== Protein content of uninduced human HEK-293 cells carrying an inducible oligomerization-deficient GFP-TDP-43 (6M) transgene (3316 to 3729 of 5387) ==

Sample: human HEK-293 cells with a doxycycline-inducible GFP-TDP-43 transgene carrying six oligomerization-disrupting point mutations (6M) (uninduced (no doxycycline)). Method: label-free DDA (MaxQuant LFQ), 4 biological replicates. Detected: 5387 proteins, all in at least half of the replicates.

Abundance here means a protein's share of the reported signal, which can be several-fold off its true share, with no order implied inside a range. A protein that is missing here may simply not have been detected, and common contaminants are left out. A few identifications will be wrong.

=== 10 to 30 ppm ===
• AAGAB (Alpha- and gamma-adaptin-binding protein p34)
• ABLIM1 (Actin-binding LIM protein 1)
• ACAD11 (Acyl-CoA dehydrogenase family member 11)
• ACOT13 (Acyl-coenzyme A thioesterase 13)
• ACTMAP (Actin maturation protease)
• ACYP1 (Acylphosphatase-1)
• ADAMTS5 (A disintegrin and metalloproteinase with thrombospondin motifs 5)
• ADO (2-aminoethanethiol dioxygenase)
• AFG2A (ATPase family gene 2 protein homolog A)
• AIDA (Axin interactor, dorsalization-associated protein)
• ALDH16A1 (Aldehyde dehydrogenase family 16 member A1)
• ANAPC16 (Anaphase-promoting complex subunit 16)
• ANKMY2 (Ankyrin repeat and MYND domain-containing protein 2)
• ANKRD28 (Serine/threonine-protein phosphatase 6 regulatory ankyrin repeat subunit A)
• ANXA4 (Annexin A4)
• ARFGAP3 (ADP-ribosylation factor GTPase-activating protein 3)
• ARFIP2 (Arfaptin-2)
• ARID2 (AT-rich interactive domain-containing protein 2)
• ARIH2 (E3 ubiquitin-protein ligase ARIH2)
• ARPP19 (cAMP-regulated phosphoprotein 19)
• AS3MT (Arsenite methyltransferase)
• ASDURF (ASNSD1 upstream open reading frame protein)
• ATAD5 (ATPase family AAA domain-containing protein 5)
• ATE1 (Arginyl-tRNA--protein transferase 1)
• ATG4B (Cysteine protease ATG4B)
• ATG5 (Autophagy protein 5)
• ATP11C (Phospholipid-transporting ATPase IG)
• ATP6V1D (V-type proton ATPase subunit D)
• ATP6V1F (V-type proton ATPase subunit F)
• ATXN7L3B (Ataxin-7-like protein 3B)
• AURKB (Aurora kinase B)
• BACC1 (BPTF-associated chromatin complex component 1)
• BANP (Protein BANP)
• BCL10 (B-cell lymphoma/leukemia 10)
• BCL2L13 (Bcl-2-like protein 13)
• BIRC5 (Baculoviral IAP repeat-containing protein 5)
• Blasticidin_resistance
• BORCS5 (BLOC-1-related complex subunit 5)
• BORCS7 (BLOC-1-related complex subunit 7)
• BRAP (BRCA1-associated protein)
• BRD1 (Bromodomain-containing protein 1)
• BRK1 (Protein BRICK1)
• C2CD5 (C2 domain-containing protein 5)
• C5orf24 (UPF0461 protein C5orf24)
• C6orf120 (UPF0669 protein C6orf120)
• CA8 (Carbonic anhydrase-related protein)
• CALCOCO1 (Calcium-binding and coiled-coil domain-containing protein 1)
• CAMK2G (Calcium/calmodulin-dependent protein kinase type II subunit gamma)
• CANT1 (Soluble calcium-activated nucleotidase 1)
• CAP2 (Adenylyl cyclase-associated protein 2)
• CAPN7 (Calpain-7)
• CASP7 (Caspase-7)
• CAVIN1 (Caveolae-associated protein 1)
• CBL (E3 ubiquitin-protein ligase CBL)
• CBX8 (Chromobox protein homolog 8)
• CCDC59 (Thyroid transcription factor 1-associated protein 26)
• CCDC91 (Coiled-coil domain-containing protein 91)
• CCZ1/CCZ1B (Vacuolar fusion protein CCZ1 homolog)
• CDCA2 (Cell division cycle-associated protein 2)
• CDK2AP1/CDK2AP2 (Cyclin-dependent kinase 2-associated protein 1)
• CDS2 (Phosphatidate cytidylyltransferase 2)
• CEP43 (Centrosomal protein 43)
• CERT1 (Ceramide transfer protein)
• CGN (Cingulin)
• CHID1 (Chitinase domain-containing protein 1)
• CHML (Rab proteins geranylgeranyltransferase component A 2)
• CHRAC1 (Chromatin accessibility complex protein 1)
• CLSPN (Claspin)
• CNOT11 (CCR4-NOT transcription complex subunit 11)
• COQ5 (2-methoxy-6-polyprenyl-1,4-benzoquinol methylase, mitochondrial)
• COQ8B (Atypical kinase COQ8B, mitochondrial)
• CSNK1A1/CSNK1A1L (Casein kinase I isoform alpha)
• CSNK1E (Casein kinase I isoform epsilon)
• CSNK1G3 (Casein kinase I isoform gamma-3)
• CSRP1 (Cysteine and glycine-rich protein 1)
• CTDSPL2 (CTD small phosphatase-like protein 2)
• CTH (Cystathionine gamma-lyase)
• CTTNBP2NL (CTTNBP2 N-terminal-like protein)
• CUEDC2 (CUE domain-containing protein 2)
• CWC22 (Pre-mRNA-splicing factor CWC22 homolog)
• DAG1 (Dystroglycan 1)
• DBR1 (Lariat debranching enzyme)
• DCAF8 (DDB1- and CUL4-associated factor 8)
• DCK (Deoxycytidine kinase)
• DCPS (m7GpppX diphosphatase)
• DDA1 (DET1- and DDB1-associated protein 1)
• DDX49 (Probable ATP-dependent RNA helicase DDX49)
• DERA (Deoxyribose-phosphate aldolase)
• DGKE (Diacylglycerol kinase epsilon)
• DHODH (Dihydroorotate dehydrogenase (quinone), mitochondrial)
• DHPS (Deoxyhypusine synthase)
• DHRS4 (Dehydrogenase/reductase SDR family member 4)
• DHRS7B (Dehydrogenase/reductase SDR family member 7B)
• DHX57 (Putative ATP-dependent RNA helicase DHX57)
• DNAAF10 (Dynein axonemal assembly factor 10)
• DNAH5 (Dynein axonemal heavy chain 5)
• DNAJC1 (DnaJ homolog subfamily C member 1)
• DNAJC17 (DnaJ homolog subfamily C member 17)
• DNASE2 (Deoxyribonuclease-2-alpha)
• DONSON (Protein downstream neighbor of Son)
• DPF2 (Zinc finger protein ubi-d4)
• DSN1 (Kinetochore-associated protein DSN1 homolog)
• DUSP12 (Dual specificity protein phosphatase 12)
• ECSIT (Evolutionarily conserved signaling intermediate in Toll pathway, mitochondrial)
• EED (Polycomb protein EED)
• EIF1AD (Probable RNA-binding protein EIF1AD)
• EIF4E2 (Eukaryotic translation initiation factor 4E type 2)
• ELMOD2 (ELMO domain-containing protein 2)
• EMC3 (ER membrane protein complex subunit 3)
• EML2 (Echinoderm microtubule-associated protein-like 2)
• ENTR1 (Endosome-associated-trafficking regulator 1)
• EP400 (E1A-binding protein p400)
• ERI3 (ERI1 exoribonuclease 3)
• ERICH5 (Glutamate-rich protein 5)
• EXOSC8 (Exosome complex component RRP43)
• FAM107B (Protein FAM107B)
• FAM162A (Protein FAM162A)
• FAM98A (Protein FAM98A)
• FARP1 (FERM, ARHGEF and pleckstrin domain-containing protein 1)
• FKBP7 (Peptidyl-prolyl cis-trans isomerase FKBP7)
• FLVCR1 (Choline/ethanolamine transporter FLVCR1)
• FLYWCH2 (FLYWCH family member 2)
• FNBP1L (Formin-binding protein 1-like)
• FNBP4 (Formin-binding protein 4)
• FNDC3A (Fibronectin type-III domain-containing protein 3A)
• FOXC1 (Forkhead box protein C1)
• FSD1 (Fibronectin type III and SPRY domain-containing protein 1)
• GALM (Galactose mutarotase)
• GET4 (Golgi to ER traffic protein 4 homolog)
• GHITM (Growth hormone-inducible transmembrane protein)
• GIT2 (ARF GTPase-activating protein GIT2)
• GLRX (Glutaredoxin-1)
• GLTP (Glycolipid transfer protein)
• GM2A (Ganglioside GM2 activator)
• GMPR2 (GMP reductase 2)
• GNAI1 (Guanine nucleotide-binding protein G(i) subunit alpha-1)
• GNAQ (Guanine nucleotide-binding protein G(q) subunit alpha)
• GNB4 (Guanine nucleotide-binding protein subunit beta-4)
• GNPNAT1 (Glucosamine 6-phosphate N-acetyltransferase)
• GOLPH3L (Golgi phosphoprotein 3-like)
• GOSR1 (Golgi SNAP receptor complex member 1)
• GOSR2 (Golgi SNAP receptor complex member 2)
• GPALPP1 (GPALPP motifs-containing protein 1)
• GPATCH11 (G patch domain-containing protein 11)
• GPN1 (GPN-loop GTPase 1)
• GRK2 (Beta-adrenergic receptor kinase 1)
• GRK6 (G protein-coupled receptor kinase 6)
• GTF2H2C/GTF2H2 (General transcription factor IIH subunit 2-like protein)
• HAUS4 (HAUS augmin-like complex subunit 4)
• HAX1 (HCLS1-associated protein X-1)
• HELZ (Probable helicase with zinc finger domain)
• HEMK2 (Methyltransferase HEMK2)
• HIP1 (Huntingtin-interacting protein 1)
• HIRIP3 (HIRA-interacting protein 3)
• HMGCL (Hydroxymethylglutaryl-CoA lyase, mitochondrial)
• HMGN5 (High mobility group nucleosome-binding domain-containing protein 5)
• HOXA10 (Homeobox protein Hox-A10)
• HS2ST1 (Heparan sulfate 2-O-sulfotransferase 1)
• HSF1 (Heat shock factor protein 1)
• HYPK (Huntingtin-interacting protein K)
• IFT25 (Intraflagellar transport protein 25 homolog)
• IFT74 (Intraflagellar transport protein 74 homolog)
• INPPL1 (Phosphatidylinositol 3,4,5-trisphosphate 5-phosphatase 2)
• INTS7 (Integrator complex subunit 7)
• IQGAP3 (Ras GTPase-activating-like protein IQGAP3)
• IQSEC1 (IQ motif and SEC7 domain-containing protein 1)
• IRAK1 (Interleukin-1 receptor-associated kinase 1)
• ITCH (E3 ubiquitin-protein ligase Itchy homolog)
• ITGA6 (Integrin alpha-6)
• ITGAV (Integrin alpha-V)
• ITM2C (Integral membrane protein 2C)
• ITPK1 (Inositol-tetrakisphosphate 1-kinase)
• JMJD4 (2-oxoglutarate and iron-dependent oxygenase JMJD4)
• JUN (Transcription factor Jun)
• KATNB1 (Katanin p80 WD40 repeat-containing subunit B1)
• KCTD5 (BTB/POZ domain-containing protein KCTD5)
• KDM2A (Lysine-specific demethylase 2A)
• KHDRBS3 (KH domain-containing, RNA-binding, signal transduction-associated protein 3)
• KIAA0319L (Dyslexia-associated protein KIAA0319-like protein)
• KIAA1671 (Uncharacterized protein KIAA1671)
• KNL1 (Outer kinetochore KNL1 complex subunit KNL1)
• L1RE1 (LINE-1 retrotransposable element ORF1 protein)
• LANCL2 (LanC-like protein 2)
• LCMT1 (Leucine carboxyl methyltransferase 1)
• LCMT2 (tRNA wybutosine-synthesizing protein 4)
• LGMN (Legumain)
• LMAN2L (VIP36-like protein)
• LNPK (Endoplasmic reticulum junction formation protein lunapark)
• LPCAT2 (Lysophosphatidylcholine acyltransferase 2)
• LRRC41 (Leucine-rich repeat-containing protein 41)
• LSM1 (U6 snRNA-associated Sm-like protein LSm1)
• LSM14B (Protein LSM14 homolog B)
• LSM2 (U6 snRNA-associated Sm-like protein LSm2)
• MAP4K4/MINK1 (Mitogen-activated protein kinase kinase kinase kinase 4)
• MAP7 (Ensconsin)
• MAPKAPK2 (MAP kinase-activated protein kinase 2)
• MAPRE3 (Microtubule-associated protein RP/EB family member 3)
• MARK3 (MAP/microtubule affinity-regulating kinase 3)
• MARS2 (Methionine--tRNA ligase, mitochondrial)
• MBLAC2 (Acyl-coenzyme A thioesterase MBLAC2)
• MCCC1 (Methylcrotonoyl-CoA carboxylase subunit alpha, mitochondrial)
• MECP2 (Methyl-CpG-binding protein 2)
• MED13 (Mediator of RNA polymerase II transcription subunit 13)
• MED27 (Mediator of RNA polymerase II transcription subunit 27)
• MED8 (Mediator of RNA polymerase II transcription subunit 8)
• MFN2 (Mitofusin-2)
• MICALL1 (MICAL-like protein 1)
• MICU2 (Calcium uptake protein 2, mitochondrial)
• MIF4GD (MIF4G domain-containing protein)
• MINDY3 (Ubiquitin carboxyl-terminal hydrolase MINDY-3)
• MINPP1 (Multiple inositol polyphosphate phosphatase 1)
• MOCS2 (Molybdopterin synthase catalytic subunit)
• MPP2 (MAGUK p55 subfamily member 2)
• MRPL2 (Large ribosomal subunit protein uL2m)
• MRPL20 (Large ribosomal subunit protein bL20m)
• MRPL32 (Large ribosomal subunit protein bL32m)
• MRPL42 (Large ribosomal subunit protein mL42)
• MRPL48 (Large ribosomal subunit protein mL48)
• MRPS24 (Small ribosomal subunit protein uS3m)
• MSTO1 (Protein misato homolog 1)
• MTERF3 (Transcription termination factor 3, mitochondrial)
• MTHFS (5-formyltetrahydrofolate cyclo-ligase)
• MVB12A (Multivesicular body subunit 12A)
• MYO5A (Unconventional myosin-Va)
• MZT2A/MZT2B (Mitotic-spindle organizing protein 2A)
• NAA16 (N-alpha-acetyltransferase 16, NatA auxiliary subunit)
• NAA20 (N-alpha-acetyltransferase 20)
• NAA40 (N-alpha-acetyltransferase 40)
• NACC1 (Nucleus accumbens-associated protein 1)
• NBAS (NBAS subunit of NRZ tethering complex)
• NCAPG2 (Condensin-2 complex subunit G2)
• NCAPH2 (Condensin-2 complex subunit H2)
• NDUFA3 (NADH dehydrogenase [ubiquinone] 1 alpha subcomplex subunit 3)
• NDUFAF3 (NADH dehydrogenase [ubiquinone] 1 alpha subcomplex assembly factor 3)
• NDUFB4 (NADH dehydrogenase [ubiquinone] 1 beta subcomplex subunit 4)
• NDUFS8 (NADH dehydrogenase [ubiquinone] iron-sulfur protein 8, mitochondrial)
• NEFL (Neurofilament light polypeptide)
• NFATC2IP (NFATC2-interacting protein)
• NFYC (Nuclear transcription factor Y subunit gamma)
• NHERF2 (Na(+)/H(+) exchange regulatory cofactor NHE-RF2)
• NIPSNAP3A (Protein NipSnap homolog 3A)
• NISCH (Nischarin)
• NSMCE2 (E3 SUMO-protein ligase NSE2)
• NT5C2 (Cytosolic purine 5'-nucleotidase)
• NUDT1 (Oxidized purine nucleoside triphosphate hydrolase)
• NUDT12 (NAD-capped RNA hydrolase NUDT12)
• NUDT2 (Bis(5'-nucleosyl)-tetraphosphatase [asymmetrical])
• NXT1 (NTF2-related export protein 1)
• ORC5 (Origin recognition complex subunit 5)
• ORC6 (Origin recognition complex subunit 6)
• OSBPL3 (Oxysterol-binding protein-related protein 3)
• OTUD7B (OTU domain-containing protein 7B)
• OTULIN (Ubiquitin thioesterase otulin)
• PACS1 (Phosphofurin acidic cluster sorting protein 1)
• PANK4 (4'-phosphopantetheine phosphatase)
• PARVA (Alpha-parvin)
• PATL1 (Protein PAT1 homolog 1)
• PAXIP1 (PAX-interacting protein 1)
• PBX2 (Pre-B-cell leukemia transcription factor 2)
• PCLAF (PCNA-associated factor)
• PDCD2 (Programmed cell death protein 2)
• PDXP (Chronophin)
• PEX3 (Peroxisomal biogenesis factor 3)
• PGM2L1 (Glucose 1,6-bisphosphate synthase)
• PI4KB (Phosphatidylinositol 4-kinase beta)
• PIK3C3 (Phosphatidylinositol 3-kinase catalytic subunit type 3)
• PINX1 (PIN2/TERF1-interacting telomerase inhibitor 1)
• PIR (Pirin)
• PODXL (Podocalyxin)
• POLD3 (DNA polymerase delta subunit 3)
• POLR2G (DNA-directed RNA polymerase II subunit RPB7)
• PPIC (Peptidyl-prolyl cis-trans isomerase C)
• PPP6C (Serine/threonine-protein phosphatase 6 catalytic subunit)
• PRKACB/PRKACA (cAMP-dependent protein kinase catalytic subunit beta)
• PRKAG1 (5'-AMP-activated protein kinase subunit gamma-1)
• PRKCD (Protein kinase C delta type)
• PSAP (Prosaposin)
• PSME2 (Proteasome activator complex subunit 2)
• PSPH (Phosphoserine phosphatase)
• PTP4A2/PTP4A1 (Protein tyrosine phosphatase type IVA 2)
• PTPN9 (Tyrosine-protein phosphatase non-receptor type 9)
• PURB (Transcriptional regulator protein Pur-beta)
• PUS7L (Pseudouridylate synthase PUS7L)
• QSER1 (Glutamine and serine-rich protein 1)
• RAB23 (Ras-related protein Rab-23)
• RAB24 (Ras-related protein Rab-24)
• RAB3D (Ras-related protein Rab-3D)
• RAB5A (Ras-related protein Rab-5A)
• RABL3 (Rab-like protein 3)
• RAF1 (RAF proto-oncogene serine/threonine-protein kinase)
• RAI1 (Retinoic acid-induced protein 1)
• RALB (Ras-related protein Ral-B)
• RANBP9 (Ran-binding protein 9)
• RANGRF (Ran guanine nucleotide release factor)
• RAPGEF6 (Rap guanine nucleotide exchange factor 6)
• RBM5 (RNA-binding protein 5)
• RDH13 (Retinol dehydrogenase 13)
• RDH14 (Retinol dehydrogenase 14)
• REEP4 (Receptor expression-enhancing protein 4)
• RELA (Transcription factor p65)
• RER1 (Protein RER1)
• RETSAT (All-trans-retinol 13,14-reductase)
• RFX1 (MHC class II regulatory factor RFX1)
• RHOT1 (Mitochondrial Rho GTPase 1)
• RIC8A (Chaperone Ric-8A)
• RIMOC1 (RAB7A-interacting MON1-CCZ1 complex subunit 1)
• RPAP2 (Putative RNA polymerase II subunit B1 CTD phosphatase RPAP2)
• RPL37A (Large ribosomal subunit protein eL43)
• RPP38 (Ribonuclease P protein subunit p38)
• RPTOR (Regulatory-associated protein of mTOR)
• RPUSD2 (Pseudouridylate synthase RPUSD2)
• RRP36 (Ribosomal RNA processing protein 36 homolog)
• RTN1 (Reticulon-1)
• RUFY3 (Protein RUFY3)
• SACS (Sacsin)
• SAP130 (Histone deacetylase complex subunit SAP130)
• SASS6 (Spindle assembly abnormal protein 6 homolog)
• SCCPDH (Saccharopine dehydrogenase-like oxidoreductase)
• SEL1L (Protein sel-1 homolog 1)
• SEPHS2 (Selenide, water dikinase 2)
• SEPTIN3 (Neuronal-specific septin-3)
• SEPTIN8 (Septin-8)
• SERPINB1 (Leukocyte elastase inhibitor)
• SH3BGRL (Adapter SH3BGRL)
• SH3GL2 (Endophilin-A1)
• SHOC2 (Leucine-rich repeat protein SHOC-2)
• SKA1 (SKA complex subunit 1)
• SLAIN2 (SLAIN motif-containing protein 2)
• SLC19A1 (Reduced folate transporter)
• SLC25A12 (Electrogenic aspartate/glutamate antiporter SLC25A12, mitochondrial)
• SLC29A1 (Equilibrative nucleoside transporter 1)
• SLC33A1 (Acetyl-coenzyme A transporter 1)
• SLC39A10 (Zinc transporter ZIP10)
• SLC7A1 (High affinity cationic amino acid transporter 1)
• SLC7A5 (Large neutral amino acids transporter small subunit 1)
• SMARCA2 (SWI/SNF-related matrix-associated actin-dependent regulator of chromatin subfamily A member 2)
• SMC6 (Structural maintenance of chromosomes protein 6)
• SMG1 (Serine/threonine-protein kinase SMG1)
• SMG9 (Nonsense-mediated mRNA decay factor SMG9)
• SMYD5 (Protein-lysine N-trimethyltransferase SMYD5)
• SNAPIN (SNARE-associated protein Snapin)
• SNF8 (Vacuolar-sorting protein SNF8)
• SNRPD1 (Small nuclear ribonucleoprotein Sm D1)
• SNRPG/SNRPGP15 (Small nuclear ribonucleoprotein G)
• SNUPN (Snurportin-1)
• SNX4 (Sorting nexin-4)
• SPTLC2 (Serine palmitoyltransferase 2)
• SRCAP (Helicase SRCAP)
• SREK1 (Splicing regulatory glutamine/lysine-rich protein 1)
• SRXN1 (Sulfiredoxin-1)
• STEAP3 (Metalloreductase STEAP3)
• STRIP1 (Striatin-interacting protein 1)
• STX17 (Syntaxin-17)
• SUN2 (SUN domain-containing protein 2)
• SVIL (Supervillin)
• SYNRG (Synergin gamma)
• TASOR (Protein TASOR)
• TBCC (Tubulin-specific chaperone C)
• TFAP4 (Transcription factor AP-4)
• TIMM23/TIMM23B (Mitochondrial import inner membrane translocase subunit Tim23)
• TLE1 (Transducin-like enhancer protein 1)
• TMED5 (Transmembrane emp24 domain-containing protein 5)
• TMEM126A (Transmembrane protein 126A)
• TMEM165 (Putative divalent cation/proton antiporter TMEM165)
• TMEM65 (Transmembrane protein 65)
• TMUB1 (Transmembrane and ubiquitin-like domain-containing protein 1)
• TNRC6B (Trinucleotide repeat-containing gene 6B protein)
• TOM1L2 (TOM1-like protein 2)
• TOMM6 (Mitochondrial import receptor subunit TOM6 homolog)
• TOR1A (Torsin-1A)
• TPM2 (Tropomyosin beta chain)
• TPP1 (Tripeptidyl-peptidase 1)
• TRIOBP (TRIO and F-actin-binding protein)
• TRIP4 (Activating signal cointegrator 1)
• TRMT13 (tRNA:m(4)X modification enzyme TRM13 homolog)
• TRMU (Mitochondrial tRNA-specific 2-thiouridylase 1)
• TSC22D4 (TSC22 domain family protein 4)
• TSEN2 (tRNA-splicing endonuclease subunit Sen2)
• TTC38 (Tetratricopeptide repeat protein 38)
• TTK (Dual specificity protein kinase TTK)
• TUBB2A (Tubulin beta-2A chain)
• TUT4 (Terminal uridylyltransferase 4)
• TUT7 (Terminal uridylyltransferase 7)
• TWSG1 (Twisted gastrulation protein homolog 1)
• UAP1L1 (UDP-N-acetylhexosamine pyrophosphorylase-like protein 1)
• UBE2H (Ubiquitin-conjugating enzyme E2 H)
• UBE4B (Ubiquitin conjugation factor E4 B)
• UBXN4 (UBX domain-containing protein 4)
• USP13 (Ubiquitin carboxyl-terminal hydrolase 13)
• UTP11 (Probable U3 small nucleolar RNA-associated protein 11)
• VAV2 (Guanine nucleotide exchange factor VAV2)
• VMP1 (Vacuole membrane protein 1)
• VPS13C (Intermembrane lipid transfer protein VPS13C)
• VPS28 (Vacuolar protein sorting-associated protein 28 homolog)
• VPS33A (Vacuolar protein sorting-associated protein 33A)
• VPS51 (Vacuolar protein sorting-associated protein 51 homolog)
• VPS52 (Vacuolar protein sorting-associated protein 52 homolog)
• VPS53 (Vacuolar protein sorting-associated protein 53 homolog)
• WASF2 (Actin-binding protein WASF2)
• WDR55 (WD repeat-containing protein 55)
• WIPF2 (WAS/WASL-interacting protein family member 2)
• XIAP (E3 ubiquitin-protein ligase XIAP)
• YAP1 (Transcriptional coactivator YAP1)
• YOD1 (Ubiquitin thioesterase OTU1)
• YTHDF1 (YTH domain-containing family protein 1)
• ZC3H7A (Zinc finger CCCH domain-containing protein 7A)
• ZFAND6 (AN1-type zinc finger protein 6)
• ZGPAT (Zinc finger CCCH-type with G patch domain-containing protein)
• ZNF106 (Zinc finger protein 106)
• ZNF148 (Zinc finger protein 148)
• ZNF318 (Zinc finger protein 318)
• ZNF629 (Zinc finger protein 629)
• ZNF768 (Zinc finger protein 768)
• ZNG1A/ZNG1B/ZNG1E/… (Zinc-regulated GTPase metalloprotein activator 1A)